**Drosophila melanogaster armi (Probable RNA helicase armi) [Q6J5K9]**

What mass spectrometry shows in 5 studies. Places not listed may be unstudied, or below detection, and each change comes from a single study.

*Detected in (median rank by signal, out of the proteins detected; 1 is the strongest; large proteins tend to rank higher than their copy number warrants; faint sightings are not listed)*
- S2R+ cells  rank 1900 of 4200 (1 study)

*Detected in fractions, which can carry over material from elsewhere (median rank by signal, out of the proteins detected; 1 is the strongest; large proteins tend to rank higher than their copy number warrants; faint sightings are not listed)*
- ovarian somatic cells, chromatin  rank 47 of 690 (1 study)

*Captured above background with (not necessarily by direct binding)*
- Shu-FLAG pull-down vs luciferase-FLAG pull-down [anti-FLAG pull-downs from Drosophila melanogaster OSCs expressing Shu-FLAG vs anti-FLAG pull-downs from Drosophila melanogaster OSCs expressing luciferase-FLAG]: 48-fold (n=3)
- Armi wild-type IP vs control IP [immunoprecipitates from DTME-crosslinked ovaries of Drosophila melanogaster]: 44-fold (n=3)
- Armi KA mutant IP vs control IP [immunoprecipitates from DTME-crosslinked ovaries of Drosophila melanogaster]: 38-fold (n=3)
- Hrp48-GFP pull-down vs GFP alone [anti-GFP pull-downs from ovaries of transgenic Drosophila melanogaster flies]: quantified only in Hrp48 (n=3)
- Nanos-GFP pull-down vs GFP alone [anti-GFP pull-downs from ovaries of transgenic Drosophila melanogaster flies]: quantified only in Nanos (n=3)